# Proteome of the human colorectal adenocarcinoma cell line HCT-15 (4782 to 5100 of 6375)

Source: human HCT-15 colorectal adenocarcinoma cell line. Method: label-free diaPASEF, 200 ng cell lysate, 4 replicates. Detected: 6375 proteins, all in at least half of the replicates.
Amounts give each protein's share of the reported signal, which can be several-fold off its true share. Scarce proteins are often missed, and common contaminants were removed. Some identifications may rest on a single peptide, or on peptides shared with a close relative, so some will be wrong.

• COPG2, Coatomer subunit gamma-2	9.2 ppm
• TRMT10A, tRNA methyltransferase 10 homolog A	9.2 ppm
• IMP3, U3 small nucleolar ribonucleoprotein protein IMP3	9.2 ppm
• HEG1, Protein HEG homolog 1	9.2 ppm
• CCDC92, Coiled-coil domain-containing protein 92	9.2 ppm
• ARHGAP21, Rho GTPase-activating protein 21	9.2 ppm
• PKN1, Serine/threonine-protein kinase N1	9.2 ppm
• SERPINB9, Serpin B9	9.2 ppm
• KMT2A, Histone-lysine N-methyltransferase 2A	9.2 ppm
• NT5C2, Cytosolic purine 5'-nucleotidase	9.2 ppm
• VPS16, Vacuolar protein sorting-associated protein 16 homolog	9.2 ppm
• EEF2K, Eukaryotic elongation factor 2 kinase	9.2 ppm
• EML2, Echinoderm microtubule-associated protein-like 2	9.2 ppm
• DNAAF5, Dynein axonemal assembly factor 5	9.2 ppm
• AMFR, E3 ubiquitin-protein ligase AMFR	9.2 ppm
• MRPS24, Small ribosomal subunit protein uS3m	9.2 ppm
• EPB41L1, Band 4.1-like protein 1	9.2 ppm
• MYO18A, Unconventional myosin-XVIIIa	9.2 ppm
• ERI1, 3'-5' exoribonuclease 1	9.1 ppm
• MCAT, Malonyl-CoA-acyl carrier protein transacylase, mitochondrial	9.1 ppm
• PPP1R37, Protein phosphatase 1 regulatory subunit 37	9.1 ppm
• MANBA, Beta-mannosidase	9.1 ppm
• STXBP3, Syntaxin-binding protein 3	9.1 ppm
• PRELID3B, PRELI domain containing protein 3B	9.1 ppm
• NUP210, Nuclear pore membrane glycoprotein 210	9.1 ppm
• CHST3, Carbohydrate sulfotransferase 3	9.1 ppm
• ARID4B, AT-rich interactive domain-containing protein 4B	9.1 ppm
• SMUG1, Single-strand selective monofunctional uracil DNA glycosylase	9.1 ppm
• AP1M2, AP-1 complex subunit mu-2	9.1 ppm
• ASS1, Argininosuccinate synthase	9.1 ppm
• UBL3, Ubiquitin-like protein 3	9.1 ppm
• ZNF83, Alternative protein ZNF83	9.1 ppm
• METTL2B, tRNA N(3)-cytidine methyltransferase METTL2B	9.1 ppm
• USP7, Ubiquitin carboxyl-terminal hydrolase 7	9 ppm
• ANGPTL4, Angiopoietin-related protein 4	9 ppm
• TAOK3, Serine/threonine-protein kinase TAO3	9 ppm
• PPP1R35, Protein phosphatase 1 regulatory subunit 35	9 ppm
• THG1L, Probable tRNA(His) guanylyltransferase	9 ppm
• SUN2, SUN domain-containing protein 2	9 ppm
• DHX8, ATP-dependent RNA helicase DHX8	9 ppm
• FAM91A1, Protein FAM91A1	9 ppm
• IGSF3, Immunoglobulin superfamily member 3	9 ppm
• RDH14, Retinol dehydrogenase 14	9 ppm
• TRIM2, Tripartite motif-containing protein 2	9 ppm
• NUDT22, Uridine diphosphate glucose pyrophosphatase NUDT22	9 ppm
• ILRUN, Protein ILRUN	9 ppm
• USP6NL, USP6 N-terminal-like protein	9 ppm
• GPBP1, Vasculin	9 ppm
• DNTTIP1, Deoxynucleotidyltransferase terminal-interacting protein 1	9 ppm
• GPSM1, G-protein-signaling modulator 1	9 ppm
• LIAT1, Protein LIAT1	9 ppm
• NUDT2, Bis(5'-nucleosyl)-tetraphosphatase [asymmetrical]	9 ppm
• NCKIPSD, NCK-interacting protein with SH3 domain	9 ppm
• PCSK9, Proprotein convertase subtilisin/kexin type 9	9 ppm
• ACTR5, Actin-related protein 5	9 ppm
• PLCB2, 1-phosphatidylinositol 4,5-bisphosphate phosphodiesterase beta-2	8.9 ppm
• MGAT5, Alpha-1,6-mannosylglycoprotein 6-beta-N-acetylglucosaminyltransferase A	8.9 ppm
• MYO7B, Unconventional myosin-VIIb	8.9 ppm
• NOP53, Ribosome biogenesis protein NOP53	8.9 ppm
• DDX20, Probable ATP-dependent RNA helicase DDX20	8.9 ppm
• TMEM70, Transmembrane protein 70, mitochondrial	8.9 ppm
• SIRT5, NAD-dependent protein deacylase sirtuin-5, mitochondrial	8.9 ppm
• CERT1, Ceramide transfer protein	8.9 ppm
• NSUN4, 5-cytosine rRNA methyltransferase NSUN4	8.9 ppm
• YIPF6, Protein YIPF6	8.9 ppm
• GPT2, Alanine aminotransferase 2	8.9 ppm
• HMG20B, SWI/SNF-related matrix-associated actin-dependent regulator of chromatin subfamily E member 1-related	8.9 ppm
• ATAD2, ATPase family AAA domain-containing protein 2	8.9 ppm
• PTPN6, Tyrosine-protein phosphatase non-receptor type 6	8.9 ppm
• AUP1, Lipid droplet-regulating VLDL assembly factor AUP1	8.9 ppm
• NOC4L, Nucleolar complex protein 4 homolog	8.9 ppm
• AIDA, Axin interactor, dorsalization-associated protein	8.9 ppm
• RPA1, Replication protein A 70 kDa DNA-binding subunit	8.8 ppm
• ZFP36, mRNA decay activator protein ZFP36	8.8 ppm
• BRAP, BRCA1-associated protein	8.8 ppm
• MAN2A1, Alpha-mannosidase 2	8.8 ppm
• GABARAP, Gamma-aminobutyric acid receptor-associated protein	8.8 ppm
• DHRS1, Dehydrogenase/reductase SDR family member 1	8.8 ppm
• STX18, Syntaxin-18	8.8 ppm
• PLRG1, Pleiotropic regulator 1	8.8 ppm
• RAB6B, Ras-related protein Rab-6B	8.8 ppm
• BPHL, Serine hydrolase BPHL	8.8 ppm
• TOP2B, DNA topoisomerase 2-beta	8.8 ppm
• TNKS2, Poly [ADP-ribose] polymerase tankyrase-2	8.8 ppm
• TCF7L1, Transcription factor 7-like 1	8.8 ppm
• PELP1, Proline-, glutamic acid- and leucine-rich protein 1	8.8 ppm
• NMI, N-myc-interactor	8.8 ppm
• NOC3L, Nucleolar complex protein 3 homolog	8.8 ppm
• QSOX1, Sulfhydryl oxidase 1	8.7 ppm
• CASP6, Caspase-6	8.7 ppm
• SHB, SH2 domain-containing adapter protein B	8.7 ppm
• BICDL2, BICD family-like cargo adapter 2	8.7 ppm
• SUPT16H, FACT complex subunit SPT16	8.7 ppm
• CNOT11, CCR4-NOT transcription complex subunit 11	8.7 ppm
• ABLIM2, Actin-binding LIM protein 2	8.7 ppm
• TASP1, Threonine aspartase 1	8.7 ppm
• IFRD2, Interferon-related developmental regulator 2	8.7 ppm
• ESYT2, Extended synaptotagmin-2	8.7 ppm
• CEBPZ, CCAAT/enhancer-binding protein zeta	8.7 ppm
• PHLDA2, Pleckstrin homology-like domain family A member 2	8.7 ppm
• TBC1D4, TBC1 domain family member 4	8.7 ppm
• NDUFB6, NADH dehydrogenase [ubiquinone] 1 beta subcomplex subunit 6	8.7 ppm
• ST3GAL6, Type 2 lactosamine alpha-2,3-sialyltransferase	8.7 ppm
• STIM2, Stromal interaction molecule 2	8.7 ppm
• HS3ST1, Heparan sulfate glucosamine 3-O-sulfotransferase 1	8.6 ppm
• TENT4B, Terminal nucleotidyltransferase 4B	8.6 ppm
• MED25, Mediator of RNA polymerase II transcription subunit 25	8.6 ppm
• PAIP2, Polyadenylate-binding protein-interacting protein 2	8.6 ppm
• SEC11C, Signal peptidase complex catalytic subunit SEC11C	8.6 ppm
• FAM83H, Protein FAM83H	8.6 ppm
• RRP1B, Ribosomal RNA processing protein 1 homolog B	8.6 ppm
• CENPT, Centromere protein T	8.6 ppm
• SETD3, Actin-histidine N-methyltransferase	8.6 ppm
• SFR1, Swi5-dependent recombination DNA repair protein 1 homolog	8.6 ppm
• TTC38, Tetratricopeptide repeat protein 38	8.6 ppm
• SEC23A, Protein transport protein Sec23A	8.6 ppm
• WNK2, Serine/threonine-protein kinase WNK2	8.6 ppm
• INTS6, Integrator complex subunit 6	8.6 ppm
• FGD4, FYVE, RhoGEF and PH domain-containing protein 4	8.6 ppm
• UBE2W, Ubiquitin-conjugating enzyme E2 W	8.6 ppm
• EIF2B2, Translation initiation factor eIF2B subunit beta	8.6 ppm
• CDK4, Cyclin-dependent kinase 4	8.6 ppm
• SPRY1, Protein sprouty homolog 1	8.5 ppm
• TIMM21, Mitochondrial import inner membrane translocase subunit Tim21	8.5 ppm
• TCEAL9, Transcription elongation factor A protein-like 9	8.5 ppm
• KIFBP, KIF-binding protein	8.5 ppm
• MYO1A, Unconventional myosin-Ia	8.5 ppm
• PLXNA2, Plexin-A2	8.5 ppm
• PCDH7, Protocadherin 7	8.5 ppm
• PGAP6, Post-GPI attachment to proteins factor 6	8.5 ppm
• FGD3, FYVE, RhoGEF and PH domain-containing protein 3	8.5 ppm
• SMPDL3A, Cyclic GMP-AMP phosphodiesterase SMPDL3A	8.5 ppm
• CIBAR1, CBY1-interacting BAR domain-containing protein 1	8.5 ppm
• MECP2, Methyl-CpG-binding protein 2	8.5 ppm
• AP2M1, AP-2 complex subunit mu	8.5 ppm
• ZC3H7B, Zinc finger CCCH domain-containing protein 7B	8.5 ppm
• HECTD1, E3 ubiquitin-protein ligase HECTD1	8.5 ppm
• SEH1L, Nucleoporin SEH1	8.4 ppm
• MITF, Microphthalmia-associated transcription factor	8.4 ppm
• RAD54B, DNA repair and recombination protein RAD54B	8.4 ppm
• COG5, Conserved oligomeric Golgi complex subunit 5	8.4 ppm
• GMIP, GEM-interacting protein	8.4 ppm
• SLC35F2, Solute carrier family 35 member F2	8.4 ppm
• MYO5B, Unconventional myosin-Vb	8.4 ppm
• ZCCHC24, Zinc finger CCHC domain-containing protein 24	8.4 ppm
• METTL13, eEF1A lysine and N-terminal methyltransferase	8.4 ppm
• MGAT4B, Alpha-1,3-mannosyl-glycoprotein 4-beta-N-acetylglucosaminyltransferase B	8.4 ppm
• ANK3, Ankyrin-3	8.4 ppm
• PHF14, PHD finger protein 14	8.4 ppm
• MPHOSPH8, M-phase phosphoprotein 8	8.4 ppm
• MID1, E3 ubiquitin-protein ligase Midline-1	8.4 ppm
• SH3D19, SH3 domain-containing protein 19	8.4 ppm
• SLC6A8, Sodium- and chloride-dependent creatine transporter 1	8.4 ppm
• CLYBL, Citramalyl-CoA lyase, mitochondrial	8.3 ppm
• HSPA14, Heat shock 70 kDa protein 14	8.3 ppm
• SELENOO, Protein adenylyltransferase SelO, mitochondrial	8.3 ppm
• MOV10, Helicase MOV-10	8.3 ppm
• UFSP2, Ufm1-specific protease 2	8.3 ppm
• BIRC2, Baculoviral IAP repeat-containing protein 2	8.3 ppm
• SNX18, Sorting nexin-18	8.3 ppm
• NCAPH2, Condensin-2 complex subunit H2	8.3 ppm
• ITPR3, Inositol 1,4,5-trisphosphate-gated calcium channel ITPR3	8.3 ppm
• CDK6, Cyclin-dependent kinase 6	8.3 ppm
• DOP1B, Protein DOP1B	8.3 ppm
• HACL1, 2-hydroxyacyl-CoA lyase 1	8.3 ppm
• FURIN, Furin	8.2 ppm
• ATF4, Cyclic AMP-dependent transcription factor ATF-4	8.2 ppm
• MCCC1, Methylcrotonoyl-CoA carboxylase subunit alpha, mitochondrial	8.2 ppm
• SYNE1, Nesprin-1	8.2 ppm
• C2orf69, Mitochondrial protein C2orf69	8.2 ppm
• STAT3, Signal transducer and activator of transcription 3	8.2 ppm
• APPL1, DCC-interacting protein 13-alpha	8.2 ppm
• MMADHC, Cobalamin trafficking protein CblD	8.2 ppm
• GALC, Galactocerebrosidase	8.2 ppm
• TMEM102, Transmembrane protein 102	8.2 ppm
• CDCA5, Sororin	8.2 ppm
• LOXHD1, Lipoxygenase homology domain-containing protein 1	8.2 ppm
• PPM1F, Protein phosphatase 1F	8.2 ppm
• PRKACB, cAMP-dependent protein kinase catalytic subunit beta	8.2 ppm
• TTYH2, Protein tweety homolog 2	8.1 ppm
• TRIM7, E3 ubiquitin-protein ligase TRIM7	8.1 ppm
• SMU1, WD40 repeat-containing protein SMU1	8.1 ppm
• DIAPH2, Protein diaphanous homolog 2	8.1 ppm
• MPZL2, Myelin protein zero-like protein 2	8.1 ppm
• MIF4GD, MIF4G domain-containing protein	8.1 ppm
• VSIR, V-type immunoglobulin domain-containing suppressor of T-cell activation	8.1 ppm
• TRIM21, E3 ubiquitin-protein ligase TRIM21	8.1 ppm
• COMMD1, COMM domain-containing protein 1	8.1 ppm
• NKD2, Protein naked cuticle homolog 2	8.1 ppm
• RPP25L, Ribonuclease P protein subunit p25-like protein	8.1 ppm
• SELENOI, Ethanolaminephosphotransferase 1	8.1 ppm
• PLEKHA7, Pleckstrin homology domain-containing family A member 7	8.1 ppm
• ALMS1, Centrosome-associated protein ALMS1	8.1 ppm
• SBF1, Myotubularin-related protein 5	8.1 ppm
• ERN1, Serine/threonine-protein kinase/endoribonuclease IRE1	8.1 ppm
• RRP7A, Ribosomal RNA-processing protein 7 homolog A	8.1 ppm
• SMIM13, Small integral membrane protein 13	8.1 ppm
• DNAI1, Dynein axonemal intermediate chain 1	8.1 ppm
• RPAP1, RNA polymerase II-associated protein 1	8.1 ppm
• GLYR1, Cytokine-like nuclear factor N-PAC	8.1 ppm
• TOMM6, Mitochondrial import receptor subunit TOM6 homolog	8 ppm
• CLASRP, CLK4-associating serine/arginine rich protein	8 ppm
• THAP4, Peroxynitrite isomerase THAP4	8 ppm
• RALYL, RNA-binding Raly-like protein	8 ppm
• ALAS1, 5-aminolevulinate synthase, non-specific, mitochondrial	8 ppm
• INAVA, Innate immunity activator protein	8 ppm
• SLU7, Pre-mRNA-splicing factor SLU7	8 ppm
• NHLRC2, NHL repeat-containing protein 2	8 ppm
• EXOC4, Exocyst complex component 4	8 ppm
• RNPC3, RNA-binding region-containing protein 3	8 ppm
• OGFOD3, 2-oxoglutarate and iron-dependent oxygenase domain-containing protein 3	8 ppm
• REXO4, RNA exonuclease 4	8 ppm
• OSBPL9, Oxysterol-binding protein-related protein 9	8 ppm
• GON4L, GON-4-like protein	8 ppm
• DIS3L2, DIS3-like exonuclease 2	8 ppm
• EPB41, Protein 4.1	8 ppm
• IL17RA, Interleukin-17 receptor A	7.9 ppm
• RRP36, Ribosomal RNA processing protein 36 homolog	7.9 ppm
• CEP128, Centrosomal protein of 128 kDa	7.9 ppm
• DDB2, DNA damage-binding protein 2	7.9 ppm
• OLFML2B, Olfactomedin-like protein 2B	7.9 ppm
• THOC2, THO complex subunit 2	7.9 ppm
• TXNDC11, Thioredoxin domain-containing protein 11	7.9 ppm
• ARVCF, Splicing regulator ARVCF	7.9 ppm
• ANKZF1, tRNA endonuclease ANKZF1	7.9 ppm
• LIG3, DNA ligase 3	7.9 ppm
• XPO7, Exportin-7	7.9 ppm
• TRPM4, Transient receptor potential cation channel subfamily M member 4	7.9 ppm
• MAPRE3, Microtubule-associated protein RP/EB family member 3	7.9 ppm
• TIMM23/TIMM23B, Mitochondrial import inner membrane translocase subunit Tim23	7.9 ppm
• ATPAF2, ATP synthase mitochondrial F1 complex assembly factor 2	7.9 ppm
• BMP2K, BMP-2-inducible protein kinase	7.9 ppm
• ERMP1, Endoplasmic reticulum metallopeptidase 1	7.9 ppm
• MCU, Calcium uniporter protein, mitochondrial	7.9 ppm
• NAA35, N-alpha-acetyltransferase 35, NatC auxiliary subunit	7.8 ppm
• SLC25A12, Electrogenic aspartate/glutamate antiporter SLC25A12, mitochondrial	7.8 ppm
• ITGB6, Integrin beta-6	7.8 ppm
• TPST2, Protein-tyrosine sulfotransferase 2	7.8 ppm
• MRPL48, Large ribosomal subunit protein mL48	7.8 ppm
• ALDH6A1, Methylmalonate-semialdehyde/malonate-semialdehyde dehydrogenase [acylating], mitochondrial	7.8 ppm
• ZNF264, Zinc finger protein 264	7.8 ppm
• ZNF646, Zinc finger protein 646	7.8 ppm
• PBRM1, Protein polybromo-1	7.8 ppm
• LRBA, Lipopolysaccharide-responsive and beige-like anchor protein	7.8 ppm
• XPC, DNA repair protein complementing XP-C cells	7.8 ppm
• LGALS8, Galectin-8	7.8 ppm
• CITED2, Cbp/p300-interacting transactivator 2	7.8 ppm
• SLC18B1, MFS-type transporter SLC18B1	7.8 ppm
• LGALS7, Galectin-7	7.8 ppm
• MTMR3, Phosphatidylinositol-3,5-bisphosphate 3-phosphatase MTMR3	7.8 ppm
• KYAT3, Kynurenine--oxoglutarate transaminase 3	7.8 ppm
• PLA2G4A, Cytosolic phospholipase A2	7.8 ppm
• AP1G1, AP-1 complex subunit gamma-1	7.7 ppm
• RPTOR, Regulatory-associated protein of mTOR	7.7 ppm
• OSTC, Oligosaccharyltransferase complex subunit OSTC	7.7 ppm
• SNTB1, Beta-1-syntrophin	7.7 ppm
• PRKAR2B, cAMP-dependent protein kinase type II-beta regulatory subunit	7.7 ppm
• GMPPB, Mannose-1-phosphate guanylyltransferase catalytic subunit beta	7.7 ppm
• HES1, Transcription factor HES-1	7.7 ppm
• NHEJ1, Non-homologous end-joining factor 1	7.7 ppm
• UBP1, Upstream-binding protein 1	7.7 ppm
• VAC14, Protein VAC14 homolog	7.7 ppm
• MREG, Melanoregulin	7.7 ppm
• UBXN4, UBX domain-containing protein 4	7.7 ppm
• LMBRD1, Lysosomal cobalamin transport escort protein LMBD1	7.7 ppm
• ARL14EP, ARL14 effector protein	7.7 ppm
• FSAF1, 40S small subunit processome assembly factor 1	7.7 ppm
• CCDC22, Coiled-coil domain-containing protein 22	7.7 ppm
• SEC23B, Protein transport protein Sec23B	7.7 ppm
• FAM53B, Protein FAM53B	7.7 ppm
• ARIH2, E3 ubiquitin-protein ligase ARIH2	7.7 ppm
• HMX3, Homeobox protein HMX3	7.7 ppm
• MRPL10, Large ribosomal subunit protein uL10m	7.6 ppm
• NFE2L1, Endoplasmic reticulum membrane sensor NFE2L1	7.6 ppm
• ZNF827, Zinc finger protein 827	7.6 ppm
• JAK1, Tyrosine-protein kinase JAK1	7.6 ppm
• SUDS3, Sin3 histone deacetylase corepressor complex component SDS3	7.6 ppm
• MRPS30, Large ribosomal subunit protein mL65	7.6 ppm
• TBCEL, Tubulin-specific chaperone cofactor E-like protein	7.6 ppm
• WDHD1, WD repeat and HMG-box DNA-binding protein 1	7.6 ppm
• NFXL1, NF-X1-type zinc finger protein NFXL1	7.6 ppm
• WWP2, NEDD4-like E3 ubiquitin-protein ligase WWP2	7.6 ppm
• ZNF692, Zinc finger protein 692	7.6 ppm
• VPS36, Vacuolar protein-sorting-associated protein 36	7.6 ppm
• KDM3B, Lysine-specific demethylase 3B	7.6 ppm
• ERI3, ERI1 exoribonuclease 3	7.6 ppm
• KNOP1, Lysine-rich nucleolar protein 1	7.6 ppm
• MYZAP, Myocardial zonula adherens protein	7.6 ppm
• QTRT2, Queuine tRNA-ribosyltransferase accessory subunit 2	7.6 ppm
• VPS51, Vacuolar protein sorting-associated protein 51 homolog	7.6 ppm
• EIF2D, Eukaryotic translation initiation factor 2D	7.6 ppm
• THEM4, Acyl-coenzyme A thioesterase THEM4	7.6 ppm
• HARS2, Histidine--tRNA ligase, mitochondrial	7.5 ppm
• PLPP2, Phospholipid phosphatase 2	7.5 ppm
• NBEA, Neurobeachin	7.5 ppm
• KEAP1, Kelch-like ECH-associated protein 1	7.5 ppm
• UBR4, E3 ubiquitin-protein ligase UBR4	7.5 ppm
• SIPA1L1, Signal-induced proliferation-associated 1-like protein 1	7.5 ppm
• FAM83F, Protein FAM83F	7.5 ppm
• SBDS, Ribosome maturation protein SBDS	7.5 ppm
• PTBP3, Polypyrimidine tract-binding protein 3	7.5 ppm
• CAPN15, Calpain-15	7.5 ppm
• TPMT, Thiopurine S-methyltransferase	7.5 ppm
• CNOT7, CCR4-NOT transcription complex subunit 7	7.5 ppm
• ECPAS, Proteasome adapter and scaffold protein ECM29	7.5 ppm
• CTF1, Cardiotrophin-1	7.5 ppm
• COG2, Conserved oligomeric Golgi complex subunit 2	7.5 ppm
• TTI2, TELO2-interacting protein 2	7.5 ppm
• CASKIN2, Caskin-2	7.5 ppm
• RBM23, Probable RNA-binding protein 23	7.5 ppm
• GMPPA, Mannose-1-phosphate guanylyltransferase regulatory subunit alpha	7.5 ppm
• SNTB2, Beta-2-syntrophin	7.5 ppm
• EXOC3, Exocyst complex component 3	7.5 ppm
• LANCL2, LanC-like protein 2	7.5 ppm
• SERINC3, Serine incorporator 3	7.5 ppm
• MINPP1, Multiple inositol polyphosphate phosphatase 1	7.5 ppm
• C3orf38, Uncharacterized protein C3orf38	7.4 ppm
• CCDC59, Thyroid transcription factor 1-associated protein 26	7.4 ppm
• FAM3A, Protein FAM3A	7.4 ppm